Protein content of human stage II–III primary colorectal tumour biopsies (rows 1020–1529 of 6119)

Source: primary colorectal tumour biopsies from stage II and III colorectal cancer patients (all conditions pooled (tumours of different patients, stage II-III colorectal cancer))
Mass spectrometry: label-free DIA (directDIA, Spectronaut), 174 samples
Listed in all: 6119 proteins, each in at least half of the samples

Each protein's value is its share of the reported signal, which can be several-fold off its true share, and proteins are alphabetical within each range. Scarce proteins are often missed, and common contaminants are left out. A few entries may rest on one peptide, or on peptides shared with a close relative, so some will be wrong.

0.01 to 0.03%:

| Gene | Name |
| --- | --- |
| A0A0J9YY99 | Ig-like domain-containing protein |
| ABHD11 | sn-1-specific diacylglycerol lipase ABHD11 |
| ACACA | Acetyl-CoA carboxylase 1 |
| ACAD9 | Complex I assembly factor ACAD9, mitochondrial |
| ACADS | Short-chain specific acyl-CoA dehydrogenase, mitochondrial |
| ACADSB | Short/branched chain specific acyl-CoA dehydrogenase, mitochondrial |
| ACBD3 | Golgi resident protein GCP60 |
| ACIN1 | Apoptotic chromatin condensation inducer in the nucleus |
| ACSL1 | Long-chain-fatty-acid--CoA ligase 1 |
| ACSL3 | Fatty acid CoA ligase Acsl3 |
| ACSL4 | Long-chain-fatty-acid--CoA ligase 4 |
| ACTG2 | Actin, gamma-enteric smooth muscle |
| ACTR1A | Alpha-centractin |
| ADGRE5 | Adhesion G protein-coupled receptor E5 |
| ADH1C | Alcohol dehydrogenase 1C |
| ADNP | Activity-dependent neuroprotector homeobox protein |
| ADSS2 | Adenylosuccinate synthetase isozyme 2 |
| AFDN | Afadin |
| AGO2 | Protein argonaute-2 |
| AGRN | Agrin |
| AHNAK2 | Protein AHNAK2 |
| AKR7L | Aflatoxin B1 aldehyde reductase member 4 |
| AKT1S1 | Proline-rich AKT1 substrate 1 |
| ALDH3A2 | Aldehyde dehydrogenase family 3 member A2 |
| ALDH4A1 | Delta-1-pyrroline-5-carboxylate dehydrogenase, mitochondrial |
| ALDH9A1 | 4-trimethylaminobutyraldehyde dehydrogenase |
| ALDOC | Fructose-bisphosphate aldolase C |
| ALG11 | GDP-Man:Man(3)GlcNAc(2)-PP-Dol alpha-1,2-mannosyltransferase |
| ALG2 | Alpha-1,3/1,6-mannosyltransferase ALG2 |
| ALYREF | THO complex subunit 4 |
| AOC3 | Amine oxidase [copper-containing] 3 |
| AP3M1 | AP-3 complex subunit mu-1 |
| APCS | Serum amyloid P-component |
| API5 | Apoptosis inhibitor 5 |
| APOB | Apolipoprotein B-100 |
| APOC3 | Apolipoprotein C-III |
| ARHGEF17 | Rho guanine nucleotide exchange factor 17 |
| ARL3 | ADP-ribosylation factor-like protein 3 |
| ARL8B | ADP-ribosylation factor-like protein 8B |
| ATAD1 | Outer mitochondrial transmembrane helix translocase |
| ATG4B | Cysteine protease ATG4B |
| ATP1A2 | Sodium/potassium-transporting ATPase subunit alpha-2 |
| ATP1B3 | Sodium/potassium-transporting ATPase subunit beta-3 |
| ATP5MK | ATP synthase F(0) complex subunit k, mitochondrial |
| ATP6V0D1 | V-type proton ATPase subunit d 1 |
| ATP6V1B2 | V-type proton ATPase subunit B, brain isoform |
| ATRN | Attractin |
| BDH1 | D-beta-hydroxybutyrate dehydrogenase, mitochondrial |
| BLM | RecQ-like DNA helicase BLM |
| BPI | Bactericidal permeability-increasing protein |
| BRIX1 | Ribosome biogenesis protein BRX1 homolog |
| BSG | Basigin |
| BUB3 | Mitotic checkpoint protein BUB3 |
| BZW1 | eIF5-mimic protein 2 |
| C1QB | Complement C1q subcomponent subunit B |
| C1QBP | Complement component 1 Q subcomponent-binding protein, mitochondrial |
| C4A | Complement C4-A |
| C4BPA | C4b-binding protein alpha chain |
| C6orf132 | Uncharacterized protein C6orf132 |
| C9 | Complement component C9 |
| CA2 | Carbonic anhydrase 2 |
| CAMK2D | Calcium/calmodulin-dependent protein kinase type II subunit delta |
| CAPN7 | Calpain-7 |
| CARM1 | Histone-arginine methyltransferase CARM1 |
| CARS2 | Probable cysteine--tRNA ligase, mitochondrial |
| CAST | Calpastatin |
| CAVIN1 | Caveolae-associated protein 1 |
| CCAR2 | Cell cycle and apoptosis regulator protein 2 |
| CD2AP | CD2-associated protein |
| CD70 | CD70 antigen |
| CD74 | HLA class II histocompatibility antigen gamma chain |
| CDC37 | Hsp90 co-chaperone Cdc37 |
| CEACAM1 | Cell adhesion molecule CEACAM1 |
| CELA3A | Chymotrypsin-like elastase family member 3A |
| CERS6 | Ceramide synthase 6 |
| CES2 | Cocaine esterase |
| CGGBP1 | CGG triplet repeat-binding protein 1 |
| CHCHD3 | MICOS complex subunit MIC19 |
| CHD4 | Chromodomain-helicase-DNA-binding protein 4 |
| CLC | Galectin-10 |
| CLIC4 | Chloride intracellular channel protein 4 |
| CLINT1 | Clathrin interactor 1 |
| CLNS1A | Methylosome subunit pICln |
| CMA1 | Chymase |
| CNDP2 | Cytosolic non-specific dipeptidase |
| CNPY3 | Protein canopy homolog 3 |
| COL15A1 | Collagen alpha-1(XV) chain |
| COL4A1 | Collagen alpha-1(IV) chain |
| COPE | Coatomer subunit epsilon |
| COPG2 | Coatomer subunit gamma-2 |
| COX6B1 | Cytochrome c oxidase subunit 6B1 |
| COX6C | Cytochrome c oxidase subunit 6C |
| CPS1 | Carbamoyl-phosphate synthase [ammonia], mitochondrial |
| CPSF3 | Cleavage and polyadenylation specificity factor subunit 3 |
| CPT2 | Carnitine O-palmitoyltransferase 2, mitochondrial |
| CRMP1 | Dihydropyrimidinase-related protein 1 |
| CSK | Tyrosine-protein kinase CSK |
| CSNK1A1 | Casein kinase I isoform alpha |
| CTNNA2 | Catenin alpha-2 |
| CTPS1 | CTP synthase 1 |
| CUL4B | Cullin-4B |
| CYFIP1 | Cytoplasmic FMR1-interacting protein 1 |
| DAP3 | Small ribosomal subunit protein mS29 |
| DAPK2 | Death-associated protein kinase 2 |
| DCTPP1 | dCTP pyrophosphatase 1 |
| DCXR | L-xylulose reductase |
| DDT | D-dopachrome decarboxylase |
| DDX23 | Probable ATP-dependent RNA helicase DDX23 |
| DDX42 | ATP-dependent RNA helicase DDX42 |
| DES | Desmin |
| DHRS7 | Dehydrogenase/reductase SDR family member 7 |
| DHX15 | ATP-dependent RNA helicase DHX15 |
| DIAPH1 | Protein diaphanous homolog 1 |
| DIPK2A | Divergent protein kinase domain 2A |
| DNAJB1 | DnaJ homolog subfamily B member 1 |
| DNAJC10 | DnaJ homolog subfamily C member 10 |
| DNAJC11 | DnaJ homolog subfamily C member 11 |
| DNM1L | Dynamin-1-like protein |
| DNPEP | Aspartyl aminopeptidase |
| DPP3 | Dipeptidyl peptidase 3 |
| DSG2 | Desmoglein-2 |
| DTYMK | Thymidylate kinase |
| DUT | Deoxyuridine 5'-triphosphate nucleotidohydrolase, mitochondrial |
| DYNC1H1 | Cytoplasmic dynein 1 heavy chain 1 |
| DYNLRB1 | Dynein light chain roadblock-type 1 |
| ECHS1 | Enoyl-CoA hydratase, mitochondrial |
| ECPAS | Proteasome adapter and scaffold protein ECM29 |
| EHD3 | EH domain-containing protein 3 |
| EI24 | Etoposide-induced protein 2.4 homolog |
| EIF2AK2 | Interferon-induced, double-stranded RNA-activated protein kinase |
| EIF2S3 | Eukaryotic translation initiation factor 2 subunit 3 |
| EIF3C | Eukaryotic translation initiation factor 3 subunit C |
| EIF3D | Eukaryotic translation initiation factor 3 subunit D |
| EIF3E | Eukaryotic translation initiation factor 3 subunit E |
| EIF3H | Eukaryotic translation initiation factor 3 subunit H |
| EIF3K | Eukaryotic translation initiation factor 3 subunit K |
| EIF3M | Eukaryotic translation initiation factor 3 subunit M |
| EIF4G2 | Eukaryotic translation initiation factor 4 gamma 2 |
| EIF4G3 | Eukaryotic translation initiation factor 4 gamma 3 |
| EIF5B | Eukaryotic translation initiation factor 5B |
| EIF6 | Eukaryotic translation initiation factor 6 |
| ELANE | Neutrophil elastase |
| EML4 | Echinoderm microtubule-associated protein-like 4 |
| ENO2 | Gamma-enolase |
| ENOPH1 | Enolase-phosphatase E1 |
| ENPP4 | Bis(5'-adenosyl)-triphosphatase ENPP4 |
| EPB41L3 | Band 4.1-like protein 3 |
| EPCAM | Epithelial cell adhesion molecule |
| EPHX1 | Epoxide hydrolase 1 |
| EPRS1 | Bifunctional glutamate/proline--tRNA ligase |
| ERLIN1 | Erlin-1 |
| ERLIN2 | Erlin-2 |
| ESD | S-formylglutathione hydrolase |
| EXOC3 | Exocyst complex component 3 |
| EXOC5 | Exocyst complex component 5 |
| F11R | Junctional adhesion molecule A |
| FAM120A | Constitutive coactivator of PPAR-gamma-like protein 1 |
| FARP1 | FERM, ARHGEF and pleckstrin domain-containing protein 1 |
| FARSB | Phenylalanine--tRNA ligase beta subunit |
| FASTKD2 | FAST kinase domain-containing protein 2, mitochondrial |
| FBLL1 | RNA 2'-O-methyltransferase FBLL1 |
| FCGBP | IgGFc-binding protein |
| FERMT1 | Fermitin family homolog 1 |
| FERMT3 | Fermitin family homolog 3 |
| FH | Fumarate hydratase, mitochondrial |
| FKBP1A | Peptidyl-prolyl cis-trans isomerase FKBP1A |
| FLOT1 | Flotillin-1 |
| FOXK1 | Forkhead box protein K1 |
| FOXRED1 | FAD-dependent oxidoreductase domain-containing protein 1 |
| FSCN1 | Fascin |
| GART | Trifunctional purine biosynthetic protein adenosine-3 |
| GATD1 | Glutamine amidotransferase-like class 1 domain-containing protein 1 |
| GCA | Grancalcin |
| GFM1 | Elongation factor G, mitochondrial |
| GGH | Gamma-glutamyl hydrolase |
| GHITM | Growth hormone-inducible transmembrane protein |
| GLB1 | Beta-galactosidase |
| GLG1 | Golgi apparatus protein 1 |
| GLRX | Glutaredoxin-1 |
| GNAS | Guanine nucleotide-binding protein G(s) subunit alpha isoforms XLas |
| GNPDA1 | Glucosamine-6-phosphate deaminase 1 |
| GNS | N-acetylglucosamine-6-sulfatase |
| GOLGB1 | Golgin subfamily B member 1 |
| GON7 | EKC/KEOPS complex subunit GON7 |
| GPD1L | Glycerol-3-phosphate dehydrogenase 1-like protein |
| GRPEL1 | GrpE protein homolog 1, mitochondrial |
| GSPT1 | Eukaryotic peptide chain release factor GTP-binding subunit ERF3A |
| GSS | Glutathione synthetase |
| GSTK1 | Glutathione S-transferase kappa 1 |
| GUSB | Beta-glucuronidase |
| GYG1 | Glycogenin-1 |
| H1-0 | Histone H1.0 |
| H2AC21 | Histone H2A type 2-B |
| HARS1 | Histidine--tRNA ligase, cytoplasmic |
| HARS2 | Histidine--tRNA ligase, mitochondrial |
| HGD | Homogentisate 1,2-dioxygenase |
| HK2 | Hexokinase-2 |
| HK3 | Hexokinase-3 |
| HLA-DRA | HLA class II histocompatibility antigen, DR alpha chain |
| HMGCL | Hydroxymethylglutaryl-CoA lyase, mitochondrial |
| HNRNPH3 | Heterogeneous nuclear ribonucleoprotein H3 |
| HNRNPUL1 | Heterogeneous nuclear ribonucleoprotein U-like protein 1 |
| HPGD | 15-hydroxyprostaglandin dehydrogenase [NAD(+)] |
| HRG | Histidine-rich glycoprotein |
| HSD11B2 | 11-beta-hydroxysteroid dehydrogenase type 2 |
| HUWE1 | E3 ubiquitin-protein ligase HUWE1 |
| IARS1 | Isoleucine--tRNA ligase, cytoplasmic |
| ICAM3 | Intercellular adhesion molecule 3 |
| IDI1 | Isopentenyl-diphosphate Delta-isomerase 1 |
| IGHV3-49 | Immunoglobulin heavy variable 3-49 |
| IKBKG | NF-kappa-B essential modulator |
| IMPA1 | Inositol monophosphatase 1 |
| IMPDH1 | Inosine-5'-monophosphate dehydrogenase 1 |
| INPP5D | Phosphatidylinositol 3,4,5-trisphosphate 5-phosphatase 1 |
| IPO7 | Importin-7 |
| ISOC1 | Isochorismatase domain-containing protein 1 |
| ITGA2 | Integrin alpha-2 |
| ITGAM | Integrin alpha-M |
| ITGB5 | Integrin beta-5 |
| ITIH4 | Inter-alpha-trypsin inhibitor heavy chain H4 |
| IVD | Isovaleryl-CoA dehydrogenase, mitochondrial |
| JCHAIN | Immunoglobulin J chain |
| JPT2 | Jupiter microtubule associated homolog 2 |
| KCTD12 | BTB/POZ domain-containing protein KCTD12 |
| KHSRP | Far upstream element-binding protein 2 |
| KIAA2013 | Uncharacterized protein KIAA2013 |
| KMT2A | Histone-lysine N-methyltransferase 2A |
| KNG1 | Kininogen-1 |
| LAMA2 | Laminin subunit alpha-2 |
| LAMA3 | Laminin subunit alpha-3 |
| LAMA4 | Laminin subunit alpha-4 |
| LAMTOR1 | Ragulator complex protein LAMTOR1 |
| LARP4B | La-related protein 4B |
| LARS1 | Leucine--tRNA ligase, cytoplasmic |
| LGALS1 | Galectin-1 |
| LGALS9 | Galectin-9 |
| LLGL2 | LLGL scribble cell polarity complex component 2 |
| LPCAT3 | Lysophospholipid acyltransferase 5 |
| LRG1 | Leucine-rich alpha-2-glycoprotein |
| LRP1 | Prolow-density lipoprotein receptor-related protein 1 |
| LYPLA1 | Acyl-protein thioesterase 1 |
| MACROH2A2 | Core histone macro-H2A.2 |
| MAGOHB | Protein mago nashi homolog 2 |
| MAP4 | Microtubule-associated protein 4 |
| MAPK14 | Mitogen-activated protein kinase 14 |
| MAPK9 | Mitogen-activated protein kinase 9 |
| MARS1 | Methionine--tRNA ligase, cytoplasmic |
| MAT2B | Methionine adenosyltransferase 2 subunit beta |
| MATR3 | Matrin-3 |
| MCCC2 | Methylcrotonoyl-CoA carboxylase beta chain, mitochondrial |
| MCM6 | DNA replication licensing factor MCM6 |
| MCM7 | DNA replication licensing factor MCM7 |
| ME2 | NAD-dependent malic enzyme, mitochondrial |
| MEAK7 | MTOR-associated protein MEAK7 |
| MED1 | Mediator of RNA polymerase II transcription subunit 1 |
| MINK1 | Misshapen-like kinase 1 |
| MKI67 | Proliferation marker protein Ki-67 |
| MMUT | Methylmalonyl-CoA mutase, mitochondrial |
| MOGS | Mannosyl-oligosaccharide glucosidase |
| MRPL10 | Large ribosomal subunit protein uL10m |
| MRPL39 | Large ribosomal subunit protein mL39 |
| MRPS9 | Small ribosomal subunit protein uS9m |
| MSH6 | DNA mismatch repair protein Msh6 |
| MSI2 | RNA-binding protein Musashi homolog 2 |
| MT-ATP6 | ATP synthase F(0) complex subunit a |
| MT-ATP8 | ATP synthase F(0) complex subunit 8 |
| MTCH1 | Mitochondrial carrier homolog 1 |
| MTDH | Protein LYRIC |
| MTPN | Myotrophin |
| MX1 | Interferon-induced GTP-binding protein Mx1 |
| MYBBP1A | Myb-binding protein 1A |
| MYL3 | Myosin light chain 3 |
| MYLK | Myosin light chain kinase, smooth muscle |
| MYO18A | Unconventional myosin-XVIIIa |
| MYO1B | Unconventional myosin-Ib |
| MYO9B | Unconventional myosin-IXb |
| MYOF | Myoferlin |
| MZB1 | Marginal zone B- and B1-cell-specific protein |
| NAA25 | N-alpha-acetyltransferase 25, NatB auxiliary subunit |
| NAGK | N-acetyl-D-glucosamine kinase |
| NAP1L4 | Nucleosome assembly protein 1-like 4 |
| NAPA | Alpha-soluble NSF attachment protein |
| NASP | Nuclear autoantigenic sperm protein |
| NAXE | NAD(P)H-hydrate epimerase |
| NDRG1 | Protein NDRG1 |
| NDUFA5 | NADH dehydrogenase [ubiquinone] 1 alpha subcomplex subunit 5 |
| NDUFAB1 | Acyl carrier protein, mitochondrial |
| NDUFS1 | NADH-ubiquinone oxidoreductase 75 kDa subunit, mitochondrial |
| NDUFS3 | NADH dehydrogenase [ubiquinone] iron-sulfur protein 3, mitochondrial |
| NDUFS6 | NADH dehydrogenase [ubiquinone] iron-sulfur protein 6, mitochondrial |
| NDUFV2 | NADH dehydrogenase [ubiquinone] flavoprotein 2, mitochondrial |
| NEDD8 | Ubiquitin-like protein NEDD8 |
| NEFM/INA | Neurofilament medium polypeptide |
| NHERF1 | Na(+)/H(+) exchange regulatory cofactor NHE-RF1 |
| NIT2 | Omega-amidase NIT2 |
| NMES1 | Normal mucosa of esophagus-specific gene 1 protein |
| NMNAT1 | Nicotinamide/nicotinic acid mononucleotide adenylyltransferase 1 |
| NMT1 | Glycylpeptide N-tetradecanoyltransferase 1 |
| NOP56 | Nucleolar protein 56 |
| NQO1 | NAD(P)H dehydrogenase [quinone] 1 |
| NSDHL | Sterol-4-alpha-carboxylate 3-dehydrogenase, decarboxylating |
| NSFL1C | NSFL1 cofactor p47 |
| NUDC | Nuclear migration protein nudC |
| NUDT16 | U8 snoRNA-decapping enzyme |
| NUDT21 | Cleavage and polyadenylation specificity factor subunit 5 |
| NUDT5 | ADP-sugar pyrophosphatase |
| NUP155 | Nuclear pore complex protein Nup155 |
| NUP205 | Nuclear pore complex protein Nup205 |
| NUP85 | Nuclear pore complex protein Nup85 |
| ORM2 | Alpha-1-acid glycoprotein 2 |
| OSBP | Oxysterol-binding protein 1 |
| OSTF1 | Osteoclast-stimulating factor 1 |
| OXSR1 | Serine/threonine-protein kinase OSR1 |
| PACSIN2 | Protein kinase C and casein kinase substrate in neurons protein 2 |
| PAFAH1B1 | Platelet-activating factor acetylhydrolase IB subunit beta |
| PALLD | Palladin |
| PARP1 | Poly [ADP-ribose] polymerase 1 |
| PCCA | Propionyl-CoA carboxylase alpha chain, mitochondrial |
| PCCB | Propionyl-CoA carboxylase beta chain, mitochondrial |
| PCK2 | Phosphoenolpyruvate carboxykinase [GTP], mitochondrial |
| PCNA | Proliferating cell nuclear antigen |
| PCYOX1 | Prenylcysteine oxidase 1 |
| PDAP1 | 28 kDa heat- and acid-stable phosphoprotein |
| PDCD10 | Programmed cell death protein 10 |
| PDCD6 | Programmed cell death protein 6 |
| PDE12 | 2',5'-phosphodiesterase 12 |
| PDHB | Pyruvate dehydrogenase E1 component subunit beta, mitochondrial |
| PDLIM5 | PDZ and LIM domain protein 5 |
| PFDN2 | Prefoldin subunit 2 |
| PFDN4 | Prefoldin subunit 4 |
| PFKP | ATP-dependent 6-phosphofructokinase, platelet type |
| PGAM5 | Serine/threonine-protein phosphatase PGAM5, mitochondrial |
| PGM1 | Phosphoglucomutase-1 |
| PGM2 | Phosphopentomutase |
| PGM3 | Phosphoacetylglucosamine mutase |
| PICALM | Phosphatidylinositol-binding clathrin assembly protein |
| PKP1 | Plakophilin-1 |
| PKP2 | Plakophilin-2 |
| PLBD1 | Phospholipase B-like 1 |
| PLCB3 | 1-phosphatidylinositol 4,5-bisphosphate phosphodiesterase beta-3 |
| PLD3 | 5'-3' exonuclease PLD3 |
| PLIN3 | Perilipin-3 |
| PNPT1 | Polyribonucleotide nucleotidyltransferase 1, mitochondrial |
| POF1B | Protein POF1B |
| POLD1 | DNA polymerase delta catalytic subunit |
| POLR1E | DNA-directed RNA polymerase I subunit RPA49 |
| PPA2 | Inorganic pyrophosphatase 2, mitochondrial |
| PPAT | Amidophosphoribosyltransferase |
| PPID | Peptidyl-prolyl cis-trans isomerase D |
| PPP1R7 | Protein phosphatase 1 regulatory subunit 7 |
| PPP2R5D | Serine/threonine-protein phosphatase 2A 56 kDa regulatory subunit delta isoform |
| PRDX4 | Peroxiredoxin-4 |
| PRKAG1 | 5'-AMP-activated protein kinase subunit gamma-1 |
| PRKAR1A | cAMP-dependent protein kinase type I-alpha regulatory subunit |
| PRPF40A | Pre-mRNA-processing factor 40 homolog A |
| PRPF6 | Pre-mRNA-processing factor 6 |
| PRPS2 | Ribose-phosphate pyrophosphokinase 2 |
| PRXL2A | Peroxiredoxin-like 2A |
| PSAP | Prosaposin |
| PSMA1 | Proteasome subunit alpha type-1 |
| PSMA3 | Proteasome subunit alpha type-3 |
| PSMB3 | Proteasome subunit beta type-3 |
| PSMB8 | Proteasome subunit beta type-8 |
| PSMC4 | 26S proteasome regulatory subunit 6B |
| PSMC6 | 26S proteasome regulatory subunit 10B |
| PSMD12 | 26S proteasome non-ATPase regulatory subunit 12 |
| PSMD14 | 26S proteasome non-ATPase regulatory subunit 14 |
| PSMD2 | 26S proteasome non-ATPase regulatory subunit 2 |
| PSMD5 | 26S proteasome non-ATPase regulatory subunit 5 |
| PSMD7 | 26S proteasome non-ATPase regulatory subunit 7 |
| PSME3 | Proteasome activator complex subunit 3 |
| PSPC1 | Paraspeckle component 1 |
| PSPH | Phosphoserine phosphatase |
| PTBP3 | Polypyrimidine tract-binding protein 3 |
| PTGES2 | Prostaglandin E synthase 2 |
| PTK2 | Focal adhesion kinase 1 |
| PUF60 | Poly(U)-binding-splicing factor PUF60 |
| PUM3 | Pumilio homolog 3 |
| PYCR1 | Pyrroline-5-carboxylate reductase 1, mitochondrial |
| RAB14 | Ras-related protein Rab-14 |
| RAB25 | Ras-related protein Rab-25 |
| RAB27B | Ras-related protein Rab-27B |
| RAB5C | Ras-related protein Rab-5C |
| RABL3 | Rab-like protein 3 |
| RAD23B | UV excision repair protein RAD23 homolog B |
| RAD50 | DNA repair protein RAD50 |
| RALA | Ras-related protein Ral-A |
| RANBP2 | E3 SUMO-protein ligase RanBP2 |
| RBBP4 | Histone-binding protein RBBP4 |
| RBM25 | RNA-binding protein 25 |
| RBM4 | RNA-binding protein 4 |
| RCC2 | Protein RCC2 |
| RECQL | ATP-dependent DNA helicase Q1 |
| RIDA | 2-iminobutanoate/2-iminopropanoate deaminase |
| RNASEH2C | Ribonuclease H2 subunit C |
| RNPS1 | RNA-binding protein with serine-rich domain 1 |
| ROCK2 | Rho-associated protein kinase 2 |
| RPL28 | Large ribosomal subunit protein eL28 |
| RPL32 | Large ribosomal subunit protein eL32 |
| RPS15 | Small ribosomal subunit protein uS19 |
| RPS27 | Small ribosomal subunit protein eS27 |
| RPS27L | Ribosomal protein eS27-like |
| RPS3A | Small ribosomal subunit protein eS1 |
| RPS6KA4 | Ribosomal protein S6 kinase alpha-4 |
| RSL1D1 | Ribosomal L1 domain-containing protein 1 |
| RTCB | RNA-splicing ligase RtcB homolog |
| S100A13 | Protein S100-A13 |
| SAFB | Scaffold attachment factor B1 |
| SAR1B | Small COPII coat GTPase SAR1B |
| SCAF11 | Protein SCAF11 |
| SCCPDH | Saccharopine dehydrogenase-like oxidoreductase |
| SCP2 | Sterol carrier protein 2 |
| SCYL2 | SCY1-like protein 2 |
| SEC23B | Protein transport protein Sec23B |
| SEC24C | Protein transport protein Sec24C |
| SEC31A | Protein transport protein Sec31A |
| SEC61B | Protein transport protein Sec61 subunit beta |
| SEPTIN7 | Septin-7 |
| SERPINB9 | Serpin B9 |
| SETD1A | Histone-lysine N-methyltransferase SETD1A |
| SFN | 14-3-3 protein sigma |
| SFXN3 | Sideroflexin-3 |
| SH3BGRL | Adapter SH3BGRL |
| SH3BGRL2 | SH3 domain-binding glutamic acid-rich-like protein 2 |
| SLC25A1 | Tricarboxylate transport protein, mitochondrial |
| SLC25A24 | Mitochondrial adenyl nucleotide antiporter SLC25A24 |
| SLC25A4 | ADP/ATP translocase 1 |
| SLC2A1 | Solute carrier family 2, facilitated glucose transporter member 1 |
| SMARCA5 | SWI/SNF-related matrix-associated actin-dependent regulator of chromatin subfamily A member 5 |
| SMC1A | Structural maintenance of chromosomes protein 1A |
| SNAP23 | Synaptosomal-associated protein 23 |
| SNRPB | Small nuclear ribonucleoprotein-associated proteins B and B' |
| SNRPE | Small nuclear ribonucleoprotein E |
| SNTB2 | Beta-2-syntrophin |
| SNX1 | Sorting nexin-1 |
| SNX5 | Sorting nexin-5 |
| SNX9 | Sorting nexin-9 |
| SON | Protein SON |
| SORD | Sorbitol dehydrogenase |
| SPCS3 | Signal peptidase complex subunit 3 |
| SPP2 | Secreted phosphoprotein 24 |
| SPR | Sepiapterin reductase |
| SRM | Spermidine synthase |
| SRP68 | Signal recognition particle subunit SRP68 |
| SRPRB | Signal recognition particle receptor subunit beta |
| SRSF11 | Serine/arginine-rich splicing factor 11 |
| SRSF2 | Serine/arginine-rich splicing factor 2 |
| SSR3 | Translocon-associated protein subunit gamma |
| SSR4 | Translocon-associated protein subunit delta |
| ST3GAL4 | CMP-N-acetylneuraminate-beta-galactosamide-alpha-2,3-sialyltransferase 4 |
| STAT3 | Signal transducer and activator of transcription 3 |
| STIP1 | Stress-induced-phosphoprotein 1 |
| STK24 | Serine/threonine-protein kinase 24 |
| STK4 | Serine/threonine-protein kinase 4 |
| STOML2 | Stomatin-like protein 2, mitochondrial |
| STRAP | Serine-threonine kinase receptor-associated protein |
| SUCLA2 | Succinate--CoA ligase [ADP-forming] subunit beta, mitochondrial |
| SYAP1 | Synapse-associated protein 1 |
| TAX1BP3 | Tax1-binding protein 3 |
| TBC1D15 | TBC1 domain family member 15 |
| TBC1D2 | TBC1 domain family member 2A |
| TCERG1 | Transcription elongation regulator 1 |
| TCOF1 | Treacle protein |
| THOC2 | THO complex subunit 2 |
| THRAP3 | Thyroid hormone receptor-associated protein 3 |
| TM9SF2 | Transmembrane 9 superfamily member 2 |
| TMED5 | Transmembrane emp24 domain-containing protein 5 |
| TMED7 | Transmembrane emp24 domain-containing protein 7 |
| TMEM259 | Membralin |
| TMEM43 | Transmembrane protein 43 |
| TMT1B | Thiol S-methyltransferase TMT1B |
| TNPO1 | Transportin-1 |
| TNPO2 | Transportin-2 |
| TOLLIP | Toll-interacting protein |
| TOP2B | DNA topoisomerase 2-beta |
| TPR | Nucleoprotein TPR |
| TPT1 | Translationally-controlled tumor protein |
| TRIM25 | E3 ubiquitin/ISG15 ligase TRIM25 |
| TRMT10C | tRNA methyltransferase 10 homolog C |
| TTLL12 | Tubulin--tyrosine ligase-like protein 12 |
| TTN | Titin |
| TUBA1C | Tubulin alpha-1C chain |
| TUBA4A | Tubulin alpha-4A chain |
| TUBB3 | Tubulin beta-3 chain |
| TWF1 | Twinfilin-1 |
| TXNDC12 | Thioredoxin domain-containing protein 12 |
| UACA | Uveal autoantigen with coiled-coil domains and ankyrin repeats |
| UBE2I | SUMO-conjugating enzyme UBC9 |
| UBE2K | Ubiquitin-conjugating enzyme E2 K |
| UBE2L3 | Ubiquitin-conjugating enzyme E2 L3 |
| UBE2NL | Putative ubiquitin-conjugating enzyme E2 N-like |
| UBE3A | Ubiquitin-protein ligase E3A |
| UFL1 | E3 UFM1-protein ligase 1 |
| UGP2 | UTP--glucose-1-phosphate uridylyltransferase |
| UGT2B17 | UDP-glucuronosyltransferase 2B17 |
| USP10 | Ubiquitin carboxyl-terminal hydrolase 10 |
| USP13 | Ubiquitin carboxyl-terminal hydrolase 13 |
| USP5 | Ubiquitin carboxyl-terminal hydrolase 5 |
| UTP20 | Small subunit processome component 20 homolog |
| VAPA | Vesicle-associated membrane protein-associated protein A |
| VAT1 | Synaptic vesicle membrane protein VAT-1 homolog |
| VMA12 | Vacuolar ATPase assembly protein VMA12 |
| VTN | Vitronectin |
| YARS1 | Tyrosine--tRNA ligase, cytoplasmic |
| YIF1A | Protein YIF1A |
| YIPF4 | Protein YIPF4 |
| YTHDF3 | YTH domain-containing family protein 3 |
| YWHAH | 14-3-3 protein eta |
| ZNF384 | Zinc finger protein 384 |
| ZNF768 | Zinc finger protein 768 |